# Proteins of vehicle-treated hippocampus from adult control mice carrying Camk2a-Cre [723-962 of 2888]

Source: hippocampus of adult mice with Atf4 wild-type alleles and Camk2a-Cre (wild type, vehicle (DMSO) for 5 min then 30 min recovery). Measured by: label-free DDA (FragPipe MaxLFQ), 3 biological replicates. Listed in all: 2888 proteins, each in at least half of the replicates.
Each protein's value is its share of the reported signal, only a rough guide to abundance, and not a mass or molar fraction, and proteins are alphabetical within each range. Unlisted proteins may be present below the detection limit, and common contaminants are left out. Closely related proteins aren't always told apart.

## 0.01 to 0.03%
- Acot2 (Acyl-coenzyme A thioesterase 2, mitochondrial) [Q9QYR9]
- Acsl6 (Long-chain-fatty-acid--CoA ligase 6) [Q91WC3]
- Actn4 (Alpha-actinin-4) [P57780]
- Adh5 (Alcohol dehydrogenase class-3) [P28474]
- Adk (Adenosine kinase) [P55264]
- Agap3 (Arf-GAP with GTPase, ANK repeat and PH domain-containing protein 3) [Q8VHH5]
- Ahcy (Adenosylhomocysteinase) [P50247]
- Alb (Albumin) [P07724]
- Aldh1l1 (Cytosolic 10-formyltetrahydrofolate dehydrogenase) [Q8R0Y6]
- Alg2 (Alpha-1,3/1,6-mannosyltransferase ALG2) [Q9DBE8]
- Anxa5 (Annexin A5) [P48036]
- Anxa6 (Annexin A6) [P14824]
- Anxa7 (Annexin A7) [Q07076]
- Ap3b2 (AP-3 complex subunit beta-2) [Q9JME5]
- Arl3 (ADP-ribosylation factor-like protein 3) [Q9WUL7]
- Arl8b (ADP-ribosylation factor-like protein 8B) [Q9CQW2]
- Atp5if1 (ATPase inhibitor, mitochondrial) [O35143]
- Atp5mj (ATP synthase F(0) complex subunit j, mitochondrial) [P56379]
- Atp6v1g1 (V-type proton ATPase subunit G 1) [Q9CR51]
- Baiap2 (BAR/IMD domain-containing adapter protein 2) [Q8BKX1]
- Bphl (Serine hydrolase BPHL) [Q8R164]
- Bpnt1 (3'(2'),5'-bisphosphate nucleotidase 1) [Q9Z0S1]
- Bsn (Protein bassoon) [O88737]
- Cadm4 (Cell adhesion molecule 4) [Q8R464]
- Calb2 (Calretinin) [Q08331]
- Camk2g (Calcium/calmodulin-dependent protein kinase type II subunit gamma) [Q923T9]
- Cask (Peripheral plasma membrane protein CASK) [O70589]
- Cbr3 (Carbonyl reductase [NADPH] 3) [Q8K354]
- Cd200 (OX-2 membrane glycoprotein) [O54901]
- Cdc42bpa (Serine/threonine-protein kinase MRCK alpha) [Q3UU96]
- Cdh2 (Cadherin-2) [P15116]
- Cdip1 (Cell death-inducing p53-target protein 1) [Q9DB75]
- Cdk5 (Cyclin-dependent kinase 5) [P49615]
- Cfl2 (Cofilin-2) [P45591]
- Clip2 (CAP-Gly domain-containing linker protein 2) [Q9Z0H8]
- Clu (Clusterin) [Q06890]
- Cmpk1 (UMP-CMP kinase) [Q9DBP5]
- Cnot9 (CCR4-NOT transcription complex subunit 9) [Q9JKY0]
- Cops3 (COP9 signalosome complex subunit 3) [O88543]
- Cops4 (COP9 signalosome complex subunit 4) [O88544]
- Cops5 (COP9 signalosome complex subunit 5) [O35864]
- Coro2b (Coronin-2B) [Q8BH44]
- Crip2 (Cysteine-rich protein 2) [Q9DCT8]
- Csnk2b (Casein kinase II subunit beta) [P67871]
- Cul3 (Cullin-3) [Q9JLV5]
- Cyfip1 (Cytoplasmic FMR1-interacting protein 1) [Q7TMB8]
- Cyria (CYFIP-related Rac1 interactor A) [Q8BHZ0]
- Dars1 (Aspartate--tRNA ligase, cytoplasmic) [Q922B2]
- Dbnl (Drebrin-like protein) [Q62418]
- Dclk2 (Serine/threonine-protein kinase DCLK2) [Q6PGN3]
- Dctn1 (Dynactin subunit 1) [O08788]
- Ddx39b (Spliceosome RNA helicase Ddx39b) [Q9Z1N5]
- Dlg3 (Disks large homolog 3) [P70175]
- Dpp10 (Inactive dipeptidyl peptidase 10) [Q6NXK7]
- Dync1i1 (Cytoplasmic dynein 1 intermediate chain 1) [O88485]
- Dync1li1 (Cytoplasmic dynein 1 light intermediate chain 1) [Q8R1Q8]
- Dynlrb1 (Dynein light chain roadblock-type 1) [P62627]
- Eef1d (Elongation factor 1-delta) [P57776]
- Eif3e (Eukaryotic translation initiation factor 3 subunit E) [P60229]
- Eif4h (Eukaryotic translation initiation factor 4H) [Q9WUK2]
- Eif5a (Eukaryotic translation initiation factor 5A-1) [P63242]
- Elob (Elongin-B) [P62869]
- Eps15l1 (Epidermal growth factor receptor substrate 15-like 1) [Q60902]
- Etfdh (Electron transfer flavoprotein-ubiquinone oxidoreductase, mitochondrial) [Q921G7]
- Exoc2 (Exocyst complex component 2) [Q9D4H1]
- Exoc4 (Exocyst complex component 4) [O35382]
- Fahd2a (Oxaloacetate tautomerase Fahd2a, mitochondrial) [Q3TC72]
- Fis1 (Mitochondrial fission 1 protein) [Q9CQ92]
- Fkbp2 (Peptidyl-prolyl cis-trans isomerase FKBP2) [P45878]
- Fry (Protein furry homolog) [E9Q8I9]
- Gabra1 (Gamma-aminobutyric acid receptor subunit alpha-1) [P62812]
- Gad1 (Glutamate decarboxylase 1) [P48318]
- Gba2 (Non-lysosomal glucosylceramidase) [Q69ZF3]
- Get3 (ATPase GET3) [O54984]
- Git1 (ARF GTPase-activating protein GIT1) [Q68FF6]
- Gmpr (GMP reductase 1) [Q9DCZ1]
- Gna13 (Guanine nucleotide-binding protein subunit alpha-13) [P27601]
- Gnai2 (Guanine nucleotide-binding protein G(i) subunit alpha-2) [P08752]
- Gnb5 (Guanine nucleotide-binding protein subunit beta-5) [P62881]
- Gng12 (Guanine nucleotide-binding protein G(I)/G(S)/G(O) subunit gamma-12) [Q9DAS9]
- Gng5 (Guanine nucleotide-binding protein G(I)/G(S)/G(O) subunit gamma-5) [Q80SZ7]
- Gng7 (Guanine nucleotide-binding protein G(I)/G(S)/G(O) subunit gamma-7) [Q61016]
- Gphn (Gephyrin) [Q8BUV3]
- Gpr158 (Metabotropic glycine receptor) [Q8C419]
- Grb2 (Growth factor receptor-bound protein 2) [Q60631]
- Grhpr (Glyoxylate reductase/hydroxypyruvate reductase) [Q91Z53]
- Gsk3b (Glycogen synthase kinase-3 beta) [Q9WV60]
- Hagh (Hydroxyacylglutathione hydrolase, mitochondrial) [Q99KB8]
- Hars1 (Histidine--tRNA ligase, cytoplasmic) [Q61035]
- Hibch (3-hydroxyisobutyryl-CoA hydrolase, mitochondrial) [Q8QZS1]
- Hint2 (Adenosine 5'-monophosphoramidase HINT2) [Q9D0S9]
- Hnrnpa3 (Heterogeneous nuclear ribonucleoprotein A3) [Q8BG05]
- Hpcal1 (Hippocalcin-like protein 1) [P62748]
- Hsd17b12 (Very-long-chain 3-oxoacyl-CoA reductase) [O70503]
- Iars2 (Isoleucine--tRNA ligase, mitochondrial) [Q8BIJ6]
- Inpp1 (Inositol polyphosphate 1-phosphatase) [P49442]
- Iqsec1 (IQ motif and SEC7 domain-containing protein 1) [Q8R0S2]
- Isoc2a (Isochorismatase domain-containing protein 2A) [P85094]
- Ist1 (IST1 homolog) [Q9CX00]
- Itpa (Inosine triphosphate pyrophosphatase) [Q9D892]
- Itpka (Inositol-trisphosphate 3-kinase A) [Q8R071]
- Ivd (Isovaleryl-CoA dehydrogenase, mitochondrial) [Q9JHI5]
- Kiaa0513 (Uncharacterized protein KIAA0513) [Q8R0A7]
- L1cam (Neural cell adhesion molecule L1) [P11627]
- Lancl2 (LanC-like protein 2) [Q9JJK2]
- Lasp1 (LIM and SH3 domain protein 1) [Q61792]
- Lmna (Prelamin-A/C) [P48678]
- Lonp1 (Lon protease homolog, mitochondrial) [Q8CGK3]
- Lrpprc (Leucine-rich PPR motif-containing protein, mitochondrial) [Q6PB66]
- Lrrc59 (Leucine-rich repeat-containing protein 59) [Q922Q8]
- Lta4h (Leukotriene A-4 hydrolase) [P24527]
- Macf1 (Microtubule-actin cross-linking factor 1, isoforms 1/2/3/4) [Q9QXZ0]
- Maip1 (m-AAA protease-interacting protein 1, mitochondrial) [Q8BHE8]
- Maoa (Amine oxidase [flavin-containing] A) [Q64133]
- Map1lc3a (Microtubule-associated protein 1 light chain 3 alpha) [Q91VR7]
- Map2k4 (Dual specificity mitogen-activated protein kinase kinase 4) [P47809]
- Mat2a (S-adenosylmethionine synthase isoform type-2) [Q3THS6]
- Me3 (NADP-dependent malic enzyme, mitochondrial) [Q8BMF3]
- Mfn2 (Mitofusin-2) [Q80U63]
- Mpc1 (Mitochondrial pyruvate carrier 1) [P63030]
- Mtarc2 (Mitochondrial amidoxime reducing component 2) [Q922Q1]
- Mtch1 (Mitochondrial carrier homolog 1) [Q791T5]
- Mtch2 (Mitochondrial carrier homolog 2) [Q791V5]
- Mtco1 (Cytochrome c oxidase subunit 1) [P00397]
- Myh9 (Myosin-9) [Q8VDD5]
- Nap1l1 (Nucleosome assembly protein 1-like 1) [P28656]
- Nap1l4 (Nucleosome assembly protein 1-like 4) [Q78ZA7]
- Naxd (ATP-dependent (S)-NAD(P)H-hydrate dehydratase) [Q9CZ42]
- Nbea (Neurobeachin) [Q9EPN1]
- Ndufa12 (NADH dehydrogenase [ubiquinone] 1 alpha subcomplex subunit 12) [Q7TMF3]
- Ndufa2 (NADH dehydrogenase [ubiquinone] 1 alpha subcomplex subunit 2) [Q9CQ75]
- Ndufa5 (NADH dehydrogenase [ubiquinone] 1 alpha subcomplex subunit 5) [Q9CPP6]
- Ndufa7 (NADH dehydrogenase [ubiquinone] 1 alpha subcomplex subunit 7) [Q9Z1P6]
- Ndufb5 (NADH dehydrogenase [ubiquinone] 1 beta subcomplex subunit 5, mitochondrial) [Q9CQH3]
- Ndufb8 (NADH dehydrogenase [ubiquinone] 1 beta subcomplex subunit 8, mitochondrial) [Q9D6J5]
- Ndufb9 (NADH dehydrogenase [ubiquinone] 1 beta subcomplex subunit 9) [Q9CQJ8]
- Ndufc2 (NADH dehydrogenase [ubiquinone] 1 subunit C2) [Q9CQ54]
- Ndufs5 (NADH dehydrogenase [ubiquinone] iron-sulfur protein 5) [Q99LY9]
- Ndufs8 (NADH dehydrogenase [ubiquinone] iron-sulfur protein 8, mitochondrial) [Q8K3J1]
- Nherf1 (Na(+)/H(+) exchange regulatory cofactor NHE-RF1) [P70441]
- Nlgn2 (Neuroligin-2) [Q69ZK9]
- Npm1 (Nucleophosmin) [Q61937]
- Nrp2 (Neuropilin-2) [O35375]
- Nrxn1 (Neurexin-1) [Q9CS84]
- Nudt3 (Diphosphoinositol polyphosphate phosphohydrolase 1) [Q9JI46]
- Ogt (UDP-N-acetylglucosamine--peptide N-acetylglucosaminyltransferase 110 kDa subunit) [Q8CGY8]
- Omg (Oligodendrocyte-myelin glycoprotein) [Q63912]
- Osbpl1a (Oxysterol-binding protein-related protein 1) [Q91XL9]
- P4hb (Protein disulfide-isomerase) [P09103]
- Pabpc1 (Polyadenylate-binding protein 1) [P29341]
- Pacs1 (Phosphofurin acidic cluster sorting protein 1) [Q8K212]
- Paics (Bifunctional phosphoribosylaminoimidazole carboxylase/phosphoribosylaminoimidazole succinocarboxamide synthetase) [Q9DCL9]
- Palm (Paralemmin-1) [Q9Z0P4]
- Pcca (Propionyl-CoA carboxylase alpha chain, mitochondrial) [Q91ZA3]
- Pccb (Propionyl-CoA carboxylase beta chain, mitochondrial) [Q99MN9]
- Pck2 (Phosphoenolpyruvate carboxykinase [GTP], mitochondrial) [Q8BH04]
- Pde1a (Dual specificity calcium/calmodulin-dependent 3',5'-cyclic nucleotide phosphodiesterase 1A) [Q61481]
- Pde2a (cGMP-dependent 3',5'-cyclic phosphodiesterase) [Q922S4]
- Pex5l (PEX5-related protein) [Q8C437]
- Pgp (Glycerol-3-phosphate phosphatase) [Q8CHP8]
- Pip4k2a (Phosphatidylinositol 5-phosphate 4-kinase type-2 alpha) [O70172]
- Pip4k2b (Phosphatidylinositol 5-phosphate 4-kinase type-2 beta) [Q80XI4]
- Pld3 (5'-3' exonuclease PLD3) [O35405]
- Plpp3 (Phospholipid phosphatase 3) [Q99JY8]
- Pls3 (Plastin-3) [Q99K51]
- Plxna4 (Plexin-A4) [Q80UG2]
- Ppib (Peptidyl-prolyl cis-trans isomerase B) [P24369]
- Ppm1h (Protein phosphatase 1H) [Q3UYC0]
- Ppme1 (Protein phosphatase methylesterase 1) [Q8BVQ5]
- Ppp1r21 (Protein phosphatase 1 regulatory subunit 21) [Q3TDD9]
- Ppp2r5c (Serine/threonine-protein phosphatase 2A 56 kDa regulatory subunit gamma isoform) [Q60996]
- Ppp2r5e (Serine/threonine-protein phosphatase 2A 56 kDa regulatory subunit epsilon isoform) [Q61151]
- Prkar2a (cAMP-dependent protein kinase type II-alpha regulatory subunit) [P12367]
- Prkcb (Protein kinase C beta type) [P68404]
- Prkce (Protein kinase C epsilon type) [P16054]
- Prkcsh (Glucosidase 2 subunit beta) [O08795]
- Prrt2 (Proline-rich transmembrane protein 2) [E9PUL5]
- Psma3 (Proteasome subunit alpha type-3) [O70435]
- Psma4 (Proteasome subunit alpha type-4) [Q9R1P0]
- Psmb1 (Proteasome subunit beta type-1) [O09061]
- Psmb4 (Proteasome subunit beta type-4) [P99026]
- Psmb5 (Proteasome subunit beta type-5) [O55234]
- Psmc2 (26S proteasome regulatory subunit 7) [P46471]
- Pten (Phosphatidylinositol 3,4,5-trisphosphate 3-phosphatase and dual-specificity protein phosphatase PTEN) [O08586]
- Ptk2b (Protein-tyrosine kinase 2-beta) [Q9QVP9]
- Ptpre (Receptor-type tyrosine-protein phosphatase epsilon) [P49446]
- Ptprs (Receptor-type tyrosine-protein phosphatase S) [B0V2N1]
- Purb (Transcriptional regulator protein Pur-beta) [O35295]
- Rab4b (Ras-related protein Rab-4B) [Q91ZR1]
- Rab8b (Ras-related protein Rab-8B) [P61028]
- Ranbp1 (Ran-specific GTPase-activating protein) [P34022]
- Rap2a (Ras-related protein Rap-2a) [Q80ZJ1]
- Rdx (Radixin) [P26043]
- Rhot1 (Mitochondrial Rho GTPase 1) [Q8BG51]
- Rnpep (Aminopeptidase B) [Q8VCT3]
- Rpl11 (Large ribosomal subunit protein uL5) [Q9CXW4]
- Rpl6 (Large ribosomal subunit protein eL6) [P47911]
- Rpl7 (Large ribosomal subunit protein uL30) [P14148]
- Rplp1 (Large ribosomal subunit protein P1) [P47955]
- Rpn1 (Dolichyl-diphosphooligosaccharide--protein glycosyltransferase subunit 1) [Q91YQ5]
- Rpn2 (Dolichyl-diphosphooligosaccharide--protein glycosyltransferase subunit 2) [Q9DBG6]
- Rps13 (Small ribosomal subunit protein uS15) [P62301]
- Rps2 (Small ribosomal subunit protein uS5) [P25444]
- Rps8 (Small ribosomal subunit protein eS8) [P62242]
- Rpsa (Small ribosomal subunit protein uS2) [P14206]
- Sar1a (Small COPII coat GTPase SAR1A) [P36536]
- Scamp1 (Secretory carrier-associated membrane protein 1) [Q8K021]
- Scn2b (Sodium channel regulatory subunit beta-2) [Q56A07]
- Sdhc (Succinate dehydrogenase cytochrome b560 subunit, mitochondrial) [Q9CZB0]
- Sec22b (Vesicle-trafficking protein SEC22b) [O08547]
- Sec31a (Protein transport protein Sec31A) [Q3UPL0]
- Septin2 (Septin-2) [P42208]
- Slc24a2 (Sodium/potassium/calcium exchanger 2) [Q8BUN9]
- Slc30a3 (Probable proton-coupled zinc antiporter SLC30A3) [P97441]
- Slc32a1 (Vesicular inhibitory amino acid transporter) [O35633]
- Snx27 (Sorting nexin-27) [Q3UHD6]
- Srcin1 (SRC kinase signaling inhibitor 1) [Q9QWI6]
- Stk31 (Serine/threonine-protein kinase 31) [Q99MW1]
- Stx12 (Syntaxin-12) [Q9ER00]
- Tecr (Very-long-chain enoyl-CoA reductase) [Q9CY27]
- Timm9 (Mitochondrial import inner membrane translocase subunit Tim9) [Q9WV98]
- Tln2 (Talin-2) [Q71LX4]
- Tmem65 (Transmembrane protein 65) [Q4VAE3]
- Tollip (Toll-interacting protein) [Q9QZ06]
- Tomm40 (Mitochondrial import receptor subunit TOM40 homolog) [Q9QYA2]
- Trappc14 (Trafficking protein particle complex subunit 14) [Q3UTZ3]
- Twf2 (Twinfilin-2) [Q9Z0P5]
- Txnl1 (Thioredoxin-like protein 1) [Q8CDN6]
- Ube2m (NEDD8-conjugating enzyme Ubc12) [P61082]
- Ubxn6 (UBX domain-containing protein 6) [Q99PL6]
- Vapa (Vesicle-associated membrane protein-associated protein A) [Q9WV55]
- Vapb (Vesicle-associated membrane protein-associated protein B) [Q9QY76]
- Vcan (Versican core protein) [Q62059]
- Vim (Vimentin) [P20152]
- Vps26b (Vacuolar protein sorting-associated protein 26B) [Q8C0E2]
- Wdr37 (WD repeat-containing protein 37) [Q8CBE3]
- Wdr47 (WD repeat-containing protein 47) [Q8CGF6]
- Xpnpep1 (Xaa-Pro aminopeptidase 1) [Q6P1B1]
- Xpo1 (Exportin-1) [Q6P5F9]
- Yars1 (Tyrosine--tRNA ligase, cytoplasmic) [Q91WQ3]